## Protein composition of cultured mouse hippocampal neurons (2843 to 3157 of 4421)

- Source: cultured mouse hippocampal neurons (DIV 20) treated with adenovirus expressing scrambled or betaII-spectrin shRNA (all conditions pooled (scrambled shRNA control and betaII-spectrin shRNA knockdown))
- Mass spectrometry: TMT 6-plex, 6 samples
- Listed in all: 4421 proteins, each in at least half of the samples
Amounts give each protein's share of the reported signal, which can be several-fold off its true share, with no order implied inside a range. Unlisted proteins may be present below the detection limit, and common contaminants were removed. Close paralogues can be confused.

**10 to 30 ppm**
- RIKEN cDNA 0610012G03 gene (0610012G03Rik) [A0A0J9YTR2]
- ATP-binding cassette sub-family B member 6 (Abcb6) [Q9DC29]
- ATP-binding cassette sub-family F member 2 (Abcf2) [Q99LE6]
- Palmitoyl-protein thioesterase ABHD10, mitochondrial (Abhd10) [Q6PE15]
- ABI gene family member 3 (Abi3) [Q8BYZ1]
- Tyrosine-protein kinase ABL2 (Abl2) [Q4JIM5]
- Arf-GAP with coiled-coil, ANK repeat and PH domain-containing protein 2 (Acap2) [Q6ZQK5]
- Acyl-CoA-binding domain-containing protein 6 (Acbd6) [Q9D061]
- Disintegrin and metalloproteinase domain-containing protein 11 (Adam11) [Q9R1V4]
- Adenylate cyclase type 5 (Adcy5) [P84309]
- Adiponectin receptor protein 1 (Adipor1) [Q91VH1]
- Cytosolic 10-formyltetrahydrofolate dehydrogenase (Aldh1l1) [Q8R0Y6]
- Alpha-aminoadipic semialdehyde dehydrogenase (Aldh7a1) [Q9DBF1]
- Rabankyrin-5 (Ankfy1) [Q810B6]
- Ankyrin repeat and SAM domain-containing protein 1A (Anks1a) [P59672]
- Apoptosis inhibitor 5 (Api5) [O35841]
- ADP-ribosylation factor 4 (Arf4) [P61750]
- Rho GTPase-activating protein 5 (Arhgap5) [P97393]
- E3 ubiquitin-protein ligase ARIH1 (Arih1) [Q9Z1K5]
- ADP-ribosylation factor-like protein 6 (Arl6) [O88848]
- Arm_2 domain-containing protein (Armcx4) [E9PWM3]
- Beta-arrestin-2 (Arrb2) [Q91YI4]
- Attractin-like protein 1 (Atrnl1) [Q6A051]
- Beta-1,3-galactosyltransferase 6 (B3galt6) [Q91Z92]
- BAG family molecular chaperone regulator 1 (Bag1) [Q60739]
- Protein bicaudal D homolog 1 (Bicd1) [Q8BR07]
- UPF0696 protein C11orf68 homolog (Bles03) [Q8VD62]
- Calcium/calmodulin-dependent protein kinase kinase 2 (Camkk2) [Q8C078]
- Capping protein, Arp2/3 and myosin-I linker protein 2 (Carmil2) [Q3V3V9]
- Cell cycle and apoptosis regulator protein 2 (Ccar2) [Q8VDP4]
- Vacuolar fusion protein CCZ1 homolog (Ccz1) [Q8C1Y8]
- Cyclin-dependent kinase-like 5 (Cdkl5) [Q3UTQ8]
- Cilia- and flagella-associated protein 418 (Cfap418) [Q3UJP5]
- Calcium homeostasis endoplasmic reticulum protein (Cherp) [Q8CGZ0]
- C-type lectin domain family 2 member L (Clec2l) [P0C7M9]
- Protein canopy homolog 3 (Cnpy3) [Q9DAU1]
- Ciliary neurotrophic factor receptor subunit alpha (Cntfr) [O88507]
- Conserved oligomeric Golgi complex subunit 4 (Cog4) [Q8R1U1]
- COMM domain-containing protein 10 (Commd10) [Q8JZY2]
- COP9 signalosome complex subunit 7b (Cops7b) [Q8BV13]
- Cytochrome c oxidase subunit 7B, mitochondrial (Cox7b) [P56393]
- Cleavage and polyadenylation specificity factor subunit 7 (Cpsf7) [Q8BTV2]
- Casein kinase I isoform gamma-1 (Csnk1g1) [Q8BTH8]
- RNA polymerase II subunit A C-terminal domain phosphatase (Ctdp1) [Q7TSG2]
- Procathepsin L (Ctsl) [P06797]
- Cholesterol 24-hydroxylase (Cyp46a1) [Q9WVK8]
- DCN1-like protein 3 (Dcun1d3) [Q8K0V2]
- Diacylglycerol kinase eta (Dgkh) [D3YXJ0]
- Deoxyguanosine kinase, mitochondrial (Dguok) [Q9QX60]
- DmX-like protein 1 (Dmxl1) [Q6PNC0]
- Dedicator of cytokinesis protein 11 (Dock11) [A2AF47]
- Diphthine methyltransferase (Dph7) [Q9CYU6]
- Dipeptidyl peptidase 8 (Dpp8) [Q80YA7]
- Very long chain fatty acid elongase 4 (Elovl4) [Q9EQC4]
- Ergosterol biosynthetic protein 28 homolog (Erg28) [Q9ERY9]
- Ecotropic viral integration site 5 protein (Evi5) [P97366]
- 40-kDa huntingtin-associated protein (F8a1) [Q00558]
- Soluble lamin-associated protein of 75 kDa (Fam169a) [Q5XG69]
- Protein FAM210B, mitochondrial (Fam210b) [Q9D8B6]
- F-box only protein 2 (Fbxo2) [Q80UW2]
- F-box only protein 21 (Fbxo21) [Q8VDH1]
- Tyrosine-protein kinase Fer (Fer) [P70451]
- Peptidyl-prolyl cis-trans isomerase FKBP5 (Fkbp5) [Q64378]
- Formin-like protein 2 (Fmnl2) [A2APV2]
- Fibronectin type-III domain-containing protein 3A (Fndc3a) [Q8BX90]
- Protein farnesyltransferase/geranylgeranyltransferase type-1 subunit alpha (Fnta) [Q61239]
- Protein furry homolog (Fry) [E9Q8I9]
- Gamma-aminobutyric acid receptor subunit alpha-3 (Gabra3) [P26049]
- 2-amino-3-ketobutyrate coenzyme A ligase, mitochondrial (Gcat) [O88986]
- Guided entry of tail-anchored proteins factor 1 (Get1) [Q8K0D7]
- Growth hormone-inducible transmembrane protein (Ghitm) [Q91VC9]
- Predicted pseudogene 10320 (Gm10320) [E9PW43]
- Golgin subfamily A member 2 (Golga2) [Q921M4]
- G-patch domain and KOW motifs-containing protein (Gpkow) [Q56A08]
- Protein Aster-B (Gramd1b) [Q80TI0]
- General transcription factor 3C polypeptide 1 (Gtf3c1) [Q8K284]
- Hydroxyacylglutathione hydrolase-like protein (Haghl) [Q9DB32]
- Host cell factor 1 (Hcfc1) [Q61191]
- Hepatoma-derived growth factor-related protein 2 (Hdgfl2) [Q3UMU9]
- HECT and RLD domain-containing E3 ubiquitin protein ligase family member 1 (Herc1) [E9PZP8]
- Beta-hexosaminidase subunit alpha (Hexa) [P29416]
- High mobility group protein B3 (Hmgb3) [O54879]
- Heterochromatin protein 1-binding protein 3 (Hp1bp3) [Q3TEA8]
- Iron-sulfur cluster co-chaperone protein HscB (Hscb) [Q8K3A0]
- Hyccin 2 (Hycc2) [Q8C729]
- Iron-sulfur cluster assembly factor IBA57, mitochondrial (Iba57) [Q8CAK1]
- Protein IMPACT (Impact) [O55091]
- Inosine-5'-monophosphate dehydrogenase 1 (Impdh1) [P50096]
- Inositol polyphosphate 5-phosphatase K (Inpp5k) [Q8C5L6]
- Importin-9 (Ipo9) [Q91YE6]
- Inositol-3-phosphate synthase 1 (Isyna1) [Q9JHU9]
- A-type voltage-gated potassium channel KCND2 (Kcnd2) [Q9Z0V2]
- G protein-activated inward rectifier potassium channel 1 (Kcnj3) [P63250]
- Potassium voltage-gated channel subfamily KQT member 2 (Kcnq2) [Q9Z351]
- Kinesin-like protein KIF1B (Kif1b) [Q60575]
- Kin of IRRE-like protein 3 (Kirrel3) [Q8BR86]
- Lysosome-associated membrane glycoprotein 5 (Lamp5) [Q9D387]
- Lipid droplet-associated hydrolase (Ldah) [Q8BVA5]
- LIM and calponin homology domains-containing protein 1 (Limch1) [Q3UH68]
- VIP36-like protein (Lman2l) [P59481]
- LIM domain only 7 (Lmo7) [E9PYF4]
- U6 snRNA-associated Sm-like protein LSm7 (Lsm7) [Q9CQQ8]
- LysM and putative peptidoglycan-binding domain-containing protein 2 (Lysmd2) [Q9D7V2]
- MAGE domain-containing protein (Maged2) [Q9ER67]
- Membrane-associated guanylate kinase, WW and PDZ domain-containing protein 1 (Magi1) [Q6RHR9]
- Ensconsin (Map7) [O88735]
- Methionine--tRNA ligase, mitochondrial (Mars2) [Q499X9]
- Malonyl-CoA-acyl carrier protein transacylase, mitochondrial (Mcat) [Q8R3F5]
- Protein MEMO1 (Memo1) [Q91VH6]
- Mitochondrial intermediate peptidase (Mipep) [A6H611]
- MOB kinase activator 2 (Mob2) [Q8VI63]
- MOB-like protein phocein (Mob4) [Q6PEB6]
- Large ribosomal subunit protein bL17m (Mrpl17) [Q9D8P4]
- Large ribosomal subunit protein bL33m (Mrpl33) [Q9CQP0]
- Large ribosomal subunit protein uL4m (Mrpl4) [Q9DCU6]
- Large ribosomal subunit protein mL48 (Mrpl48) [Q8JZS9]
- Large ribosomal subunit protein mL49 (Mrpl49) [Q9CQ40]
- Large ribosomal subunit protein mL63 (Mrpl57) [Q9CQF8]
- Exosome RNA helicase MTR4 (Mtrex) [Q9CZU3]
- Unconventional myosin-Ib (Myo1b) [P46735]
- Alpha-N-acetylgalactosaminidase (Naga) [Q9QWR8]
- Deaminated glutathione amidase (Nit1) [Q8VDK1]
- RNA cytosine C(5)-methyltransferase NSUN2 (Nsun2) [Q1HFZ0]
- 7-methylguanosine phosphate-specific 5'-nucleotidase (Nt5c3b) [Q3UFY7]
- Iron-sulfur cluster transfer protein NUBPL (Nubpl) [Q9CWD8]
- NudC domain-containing protein 1 (Nudcd1) [Q6PIP5]
- Nuclear transport factor 2 (Nutf2) [P61971]
- Protein odr-4 homolog (Odr4) [Q4PJX1]
- Serine/threonine-protein kinase PAK 5 (Pak5) [Q8C015]
- Protocadherin 17 (Pcdh17) [E9PXF0]
- Protocadherin gamma A11 (Pcdhga11) [Q91XY8]
- Protocadherin gamma B5 (Pcdhgb5) [Q91XX5]
- Prenylcysteine oxidase 1-like (Pcyox1l) [Q8C7K6]
- PHD finger protein 3 (Phf3) [B2RQG2]
- GPI-anchor transamidase (Pigk) [Q9CXY9]
- Type 1 phosphatidylinositol 4,5-bisphosphate 4-phosphatase (Pip4p1) [Q3TWL2]
- Phosphatidylinositol 4-phosphate 5-kinase type-1 alpha (Pip5k1a) [P70182]
- Plexin-C1 (Plxnc1) [Q9QZC2]
- PNMA-like 2 (Pnmal2) [G3X9N3]
- Pyridoxine-5'-phosphate oxidase (Pnpo) [Q91XF0]
- Protein O-linked-mannose beta-1,4-N-acetylglucosaminyltransferase 2 (Pomgnt2) [Q8BW41]
- Protein phosphatase 1G (Ppm1g) [Q61074]
- Protein phosphatase 1L (Ppm1l) [Q8BHN0]
- Protein phosphatase inhibitor 2 (Ppp1r2) [Q9DCL8]
- Serine/threonine-protein phosphatase 2A 56 kDa regulatory subunit beta isoform (Ppp2r5b) [Q6PD28]
- Serine/threonine-protein phosphatase 6 regulatory subunit 2 (Ppp6r2) [Q8R3Q2]
- Prickle-like protein 2 (Prickle2) [Q80Y24]
- 5'-AMP-activated protein kinase catalytic subunit alpha-2 (Prkaa2) [Q8BRK8]
- Proline-rich transmembrane protein 1 (Prrt1) [O35449]
- 26S proteasome non-ATPase regulatory subunit 9 (Psmd9) [Q9CR00]
- Proteasome inhibitor PI31 subunit (Psmf1) [Q8BHL8]
- Prostaglandin E synthase 2 (Ptges2) [Q8BWM0]
- Receptor-type tyrosine-protein phosphatase alpha (Ptpra) [P18052]
- Receptor-type tyrosine-protein phosphatase eta (Ptprj) [Q64455]
- Receptor-type tyrosine-protein phosphatase O (Ptpro) [E9Q612]
- Ras-related protein Rab-30 (Rab30) [Q923S9]
- Rap guanine nucleotide exchange factor (GEF) 1 (Rapgef1) [Q3UHC1]
- Ras-specific guanine nucleotide-releasing factor 2 (Rasgrf2) [P70392]
- Splicing factor 45 (Rbm17) [Q8JZX4]
- RNA-binding protein 4B (Rbm4b) [Q8VE92]
- RELT-like protein 2 (Rell2) [Q8BRJ3]
- RAB7A-interacting MON1-CCZ1 complex subunit 1 (Rimoc1) [Q8BR90]
- E3 ubiquitin-protein ligase RNF126 (Rnf126) [Q91YL2]
- E3 ubiquitin ligase Rnf157 (Rnf157) [Q3TEL6]
- Roundabout homolog 1 (Robo1) [O89026]
- Scaffold attachment factor B1 (Safb) [D3YXK2]
- Sodium channel regulatory subunit beta-3 (Scn3b) [Q8BHK2]
- SEC14-like protein 1 (Sec14l1) [A8Y5H7]
- Protein transport protein Sec61 subunit alpha isoform 1 (Sec61a1) [P61620]
- Splicing factor 3A subunit 1 (Sf3a1) [Q8K4Z5]
- SH3 and PX domain-containing protein 2A (Sh3pxd2a) [O89032]
- SH3 and multiple ankyrin repeat domains protein 1 (Shank1) [D3YZU1]
- Protein shisa-6 (Shisa6) [Q3UH99]
- NAD-dependent protein deacetylase sirtuin-3 (Sirt3) [Q8R104]
- Solute carrier family 22 member 17 (Slc22a17) [Q9D9E0]
- Sodium/potassium/calcium exchanger 3 (Slc24a3) [Q99PD7]
- Mitochondrial adenyl nucleotide antiporter SLC25A25 (Slc25a25) [A2ASZ8]
- Sodium-dependent neutral amino acid transporter B(0)AT2 (Slc6a15) [Q8BG16]
- Large neutral amino acids transporter small subunit 2 (Slc7a8) [Q9QXW9]
- Slit homolog 1 protein (Slit1) [Q80TR4]
- SLIT and NTRK-like protein 3 (Slitrk3) [Q810B9]
- Small acidic protein (Smap) [Q9R0P4]
- Testican-1 (Spock1) [Q62288]
- Sequestosome-1 (Sqstm1) [Q64337]
- Signal recognition particle receptor subunit alpha (Srpra) [Q9DBG7]
- Serine/arginine-rich splicing factor 3 (Srsf3) [P84104]
- FACT complex subunit SSRP1 (Ssrp1) [Q08943]
- Stromal interaction molecule 1 (Stim1) [P70302]
- Small ubiquitin-related modifier 2 (Sumo2) [P61957]
- Synaptotagmin-17 (Syt17) [Q920M7]
- Transforming acidic coiled-coil-containing protein 1 (Tacc1) [Q6Y685]
- Translational activator of cytochrome c oxidase 1 (Taco1) [Q8K0Z7]
- Phosphatidate cytidylyltransferase, mitochondrial (Tamm41) [Q3TUH1]
- Testis-expressed protein 264 homolog (Tex264) [E9Q137]
- Transmembrane emp24 domain-containing protein 4 (Tmed4) [Q8R1V4]
- Protein TMED8 (Tmed8) [Q3UHI4]
- Transmembrane protein 11, mitochondrial (Tmem11) [Q8BK08]
- Transmembrane protein 126A (Tmem126a) [Q9D8Y1]
- Transmembrane protein 178B (Tmem178b) [A0A5F8MQ13]
- TNF receptor-associated factor 3 (Traf3) [Q60803]
- Trafficking protein particle complex subunit 2 (Trappc2) [Q9CQP2]
- Transient receptor potential cation channel, subfamily M, member 3 (Trpm3) [J9S314]
- Hamartin (Tsc1) [Q9EP53]
- Thiosulfate sulfurtransferase (Tst) [P52196]
- Tau-tubulin kinase 1 (Ttbk1) [Q6PCN3]
- Tetratricopeptide repeat protein 39C (Ttc39c) [Q8VE09]
- Protein tweety homolog 1 (Ttyh1) [Q9D3A9]
- Splicing factor U2AF 35 kDa subunit (U2af1) [Q9D883]
- Ubiquitin-conjugating enzyme E2 D1 (Ube2d1) [P61080]
- Ubiquitin-conjugating enzyme E2 G2 (Ube2g2) [P60605]
- Ubiquitin-conjugating enzyme E2 R2 (Ube2r2) [Q6ZWZ2]
- Ubiquitin-protein ligase E3C (Ube3c) [Q80U95]
- Ubiquitin carboxyl-terminal hydrolase 8 (Usp8) [Q80U87]
- Vacuolar ATPase assembly protein VMA12 (Vma12) [Q5SYH2]
- WD repeat domain phosphoinositide-interacting protein 4 (Wdr45) [Q91VM3]
- WD repeat-containing protein 91 (Wdr91) [Q7TMQ7]
- WAS/WASL-interacting protein family member 2 (Wipf2) [Q6PEV3]
- ATP-dependent zinc metalloprotease YME1L1 (Yme1l1) [O88967]

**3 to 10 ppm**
- BRISC complex subunit Abraxas 2 (Abraxas2) [Q3TCJ1]
- Beta-actin-like protein 2 (Actbl2) [Q8BFZ3]
- Arf-GAP domain and FG repeat-containing protein 2 (Agfg2) [Q80WC7]
- Aminoacyl tRNA synthase complex-interacting multifunctional protein 2 (Aimp2) [Q8R010]
- A-kinase anchor protein 1, mitochondrial (Akap1) [O08715]
- A-kinase anchor protein 10, mitochondrial (Akap10) [O88845]
- Alpha-methylacyl-CoA racemase (Amacr) [O09174]
- Ankyrin repeat domain-containing protein 46 (Ankrd46) [Q8BTZ5]
- MICOS complex subunit Mic27 (Apool) [Q78IK4]
- AT-rich interactive domain-containing protein 1A (Arid1a) [A2BH40]
- Barrier-to-autointegration factor (Banf1) [O54962]
- BCAS3 microtubule associated cell migration factor (Bcas3) [Q8CCN5]
- C2 domain-containing protein 5 (C2cd5) [Q7TPS5]
- Charged multivesicular body protein 6 (Chmp6) [P0C0A3]
- UMP-CMP kinase 2, mitochondrial (Cmpk2) [Q3U5Q7]
- Cap-specific mRNA (nucleoside-2'-O-)-methyltransferase 1 (Cmtr1) [Q9DBC3]
- CCR4-NOT transcription complex subunit 9 (Cnot9) [Q9JKY0]
- Crk-like protein (Crkl) [P47941]
- Cysteine and glycine-rich protein 2 (Csrp2) [P97314]
- Cytoplasmic tRNA 2-thiolation protein 1 (Ctu1) [Q99J10]
- DNA fragmentation factor subunit alpha (Dffa) [O54786]
- Dystrophin (Dmd) [P11531]
- Dedicator of cytokinesis protein 10 (Dock10) [Q8BZN6]
- Elongation factor-like GTPase 1 (Efl1) [Q8C0D5]
- ER membrane protein complex subunit 3 (Emc3) [Q99KI3]
- Endoplasmic reticulum membrane protein complex subunit 7 (Emc7) [Q9EP72]
- Protocadherin Fat 4 (Fat4) [Q2PZL6]
- GDP-fucose protein O-fucosyltransferase 4 (Fut11) [Q8BHC9]
- Glutamate--cysteine ligase catalytic subunit (Gclc) [P97494]
- Glutamine--fructose-6-phosphate aminotransferase [isomerizing] 1 (Gfpt1) [P47856]
- ADP-ribosylation factor-binding protein GGA3 (Gga3) [Q8BMI3]
- Golgi phosphoprotein 3 (Golph3) [Q9CRA5]
- G-protein coupled receptor-associated sorting protein 1 (Gprasp1) [Q5U4C1]
- G protein-coupled receptor kinase 6 (Grk6) [O70293]
- Histone deacetylase 1 (Hdac1) [O09106]
- E3 ubiquitin-protein ligase HECTD1 (Hectd1) [Q69ZR2]
- Protein HID1 (Hid1) [Q8R1F6]
- Hydroxysteroid dehydrogenase-like protein 2 (Hsdl2) [Q2TPA8]
- Hsp70-binding protein 1 (Hspbp1) [Q99P31]
- Serine protease HTRA2, mitochondrial (Htra2) [Q9JIY5]
- Huntingtin-interacting protein K (Hypk) [Q9CR41]
- Isoamyl acetate-hydrolyzing esterase 1 homolog (Iah1) [Q9DB29]
- Phosphatidylinositide phosphatase SAC2 (Inpp5f) [Q8CDA1]
- Junction plakoglobin (Jup) [Q02257]
- m-AAA protease-interacting protein 1, mitochondrial (Maip1) [Q8BHE8]
- Alpha-mannosidase 2C1 (Man2c1) [Q91W89]
- Mitogen-activated protein kinase kinase kinase kinase 4 (Map4k4) [P97820]
- Microtubule-associated protein 9 (Map9) [Q3TRR0]
- C-Jun-amino-terminal kinase-interacting protein 1 (Mapk8ip1) [Q9WVI9]
- Uncharacterized protein KIAA0930 homolog (MGI:2444899) [Q3UE31]
- Melanoma inhibitory activity protein 2 (Mia2) [Q91ZV0]
- Adenylyltransferase and sulfurtransferase MOCS3 (Mocs3) [A2BDX3]
- Myosin phosphatase Rho-interacting protein (Mprip) [P97434]
- Large ribosomal subunit protein bL21m (Mrpl21) [Q9D1N9]
- Neuroligin 4-like (Nlgn4l) [B0F2B4]
- Nitric oxide-associated protein 1 (Noa1) [Q9JJG9]
- Nucleolar protein 3 (Nol3) [Q9D1X0]
- Carboxyl-terminal PDZ ligand of neuronal nitric oxide synthase protein (Nos1ap) [Q9D3A8]
- Prolyl 4-hydroxylase subunit alpha-1 (P4ha1) [Q60715]
- Phosphofurin acidic cluster sorting protein 2 (Pacs2) [Q3V3Q7]
- Sister chromatid cohesion protein PDS5 homolog B (Pds5b) [Q4VA53]
- Phosphopentomutase (Pgm2) [Q7TSV4]
- CDP-diacylglycerol--glycerol-3-phosphate 3-phosphatidyltransferase, mitochondrial (Pgs1) [Q8BHF7]
- Protein phosphatase 1 regulatory subunit 12B (Ppp1r12b) [Q8BG95]
- Serine/threonine-protein phosphatase 2B catalytic subunit gamma isoform (Ppp3cc) [P48455]
- Lysosomal Pro-X carboxypeptidase (Prcp) [Q7TMR0]
- Pre-mRNA-processing factor 19 (Prpf19) [Q99KP6]
- Ras-related protein Rab-4B (Rab4b) [Q91ZR1]
- mRNA export factor (Rae1) [Q8C570]
- 2-iminobutanoate/2-iminopropanoate deaminase (Rida) [P52760]
- Ribosomal protein S6 kinase alpha-3 (Rps6ka3) [P18654]
- U4/U6.U5 tri-snRNP-associated protein 1 (Sart1) [Q9Z315]
- Sterol carrier protein 2 (Scp2) [P32020]
- Secernin-3 (Scrn3) [Q3TMH2]
- Sec24-related gene family, member B (S. cerevisiae) (Sec24b) [Q80ZX0]
- Splicing factor 3A subunit 2 (Sf3a2) [Q62203]
- SH2 domain-containing protein 3C (Sh2d3c) [Q9QZS8]
- SWI/SNF-related matrix-associated actin-dependent regulator of chromatin subfamily A member 2 (Smarca2) [Q6DIC0]
- SNF-related serine/threonine-protein kinase (Snrk) [Q8VDU5]
- Small nuclear ribonucleoprotein E (Snrpe) [P62305]
- C-Jun-amino-terminal kinase-interacting protein 4 (Spag9) [Q58A65]
- Protein spire homolog 1 (Spire1) [Q52KF3]
- StAR-related lipid transfer protein 7, mitochondrial (Stard7) [Q8R1R3]
- Serine/threonine-protein kinase 38-like (Stk38l) [Q7TSE6]
- Striatin-interacting protein 1 (Strip1) [Q8C079]
- Small ubiquitin-related modifier 3 (Sumo3) [Q9Z172]
- Teneurin-3 (Tenm3) [Q9WTS6]
- Protein THEM6 (Them6) [Q80ZW2]
- Mitochondrial import inner membrane translocase subunit Tim10 B (Timm10b) [Q9WV96]
- Trafficking protein particle complex subunit 14 (Trappc14) [Q3UTZ3]
- tRNA (adenine(58)-N(1))-methyltransferase non-catalytic subunit TRM6 (Trmt6) [Q8CE96]
- Tetratricopeptide repeat protein 5 (Ttc5) [Q99LG4]
- Tetratricopeptide repeat protein 9B (Ttc9b) [Q9D6E4]
- Ubiquinol-cytochrome c reductase complex assembly factor 2 (Uqcc2) [Q9CQY6]
- UBA domain-containing protein (Vps13d) [B1ART2]
- Xaa-Pro aminopeptidase 3 (Xpnpep3) [B7ZMP1]
- YTH domain-containing family protein 3 (Ythdf3) [Q8BYK6]